== Saccharomyces cerevisiae Protein DOP1 (DOP1) [Q03921] ==

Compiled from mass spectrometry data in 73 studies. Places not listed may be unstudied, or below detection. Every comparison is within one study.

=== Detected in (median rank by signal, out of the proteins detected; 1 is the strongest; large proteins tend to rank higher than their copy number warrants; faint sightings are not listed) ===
meiotic cells — rank 890 of 2600 (1 study)
cultured cells — rank 1300 of 3400 (60 studies, middle half 940 to 1600)

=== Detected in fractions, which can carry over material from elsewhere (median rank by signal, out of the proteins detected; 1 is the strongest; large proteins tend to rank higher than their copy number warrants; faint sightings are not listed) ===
cultured cells, vacuoles — rank 130 of 1200 (3 studies, 96 to 450)
cultured cells, ribosomes — rank 210 of 1900 (1 study)
cultured cells, vacuolar membrane — rank 360 of 2600 (1 study)
cultured cells, nucleus — rank 650 of 3400 (1 study)
cultured cells, 12,000 g pellet — rank 690 of 3600 (1 study)
cultured cells, crude membranes — rank 700 of 3500 (1 study)
cultured cells, insoluble fraction — rank 720 of 3300 (1 study)
cultured cells, 24,000 g pellet — rank 780 of 3400 (1 study)
cultured cells, 6,000 g pellet — rank 920 of 4000 (1 study)
cultured cells, mitochondria — rank 820 of 3000 (1 study)
cultured cells, carbonate-washed membranes — rank 820 of 2900 (1 study)
cultured cells, chromatin — rank 1400 of 4600 (1 study)

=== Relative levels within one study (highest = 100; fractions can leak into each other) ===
fractions of cultured cells: crude membranes 100, carbonate-washed membranes 86, ER membranes, Rtn1 immunoisolation 83, whole 39
fractions of cultured cells: 12,000 g pellet 100, 6,000 g pellet 90, 24,000 g pellet 74, 3,000 g pellet 36, down to 78,000 g pellet 10

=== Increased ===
Zeocin vs untreated, in wild-type cells, in chromatin fraction of alpha-factor G1-arrested Saccharomyces cerevisiae cells: 1.3× (n=3)
41°C for 4 h vs 25°C, in wild-type, in Saccharomyces cerevisiae BY4741 cells grown in YPD: 2.2× (n=3)

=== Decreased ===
desiccated and rehydrated soluble fraction vs total lysate, in clarified lysate of Saccharomyces cerevisiae BY4742 cells from log-phase culture: 2.1× (n=3)

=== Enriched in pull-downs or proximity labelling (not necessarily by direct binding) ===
Lsm7-TAP pull-down vs total extract, in TAP-tag purifications from Saccharomyces cerevisiae cells vs total protein extract of Saccharomyces cerevisiae cells: quantified only in Lsm7 pull-down (n=3)
Pab1-TAP pull-down vs total extract, in TAP-tag purifications from Saccharomyces cerevisiae cells vs total protein extract of Saccharomyces cerevisiae cells: quantified only in Pab1 pull-down (n=3)
Mcm4-GFP pull-down vs untagged control, both untreated, in GFP-trap pull-downs from Saccharomyces cerevisiae W303 cells: 8.4× (n=4)
Mcm4-GFP pull-down vs untagged control, both with MMS, in GFP-trap pull-downs from Saccharomyces cerevisiae W303 cells: 10× (n=3)
ALFA-tagged Lcb1 lacking transmembrane helix 1 pull-down vs untagged control pull-down, in anti-ALFA pull-downs from Saccharomyces cerevisiae cells: 2.5× (n=3)

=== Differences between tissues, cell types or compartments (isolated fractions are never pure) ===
Elo3-isolated ER membranes vs whole cell lysate, in Saccharomyces cerevisiae cells expressing Elo3 bait grown in SCD complete medium: 2.3× higher (n=3)
Rtn1-isolated ER membranes vs whole cell lysate, in Saccharomyces cerevisiae cells expressing Rtn1 bait grown in SCD complete medium: 2.4× higher (n=3)

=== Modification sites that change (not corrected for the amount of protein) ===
S244 phosphorylation (Q03921): 8 days of starvation vs exponential growth, both untreated, in Saccharomyces cerevisiae cells grown in SD medium: 2.3× lower (n=3)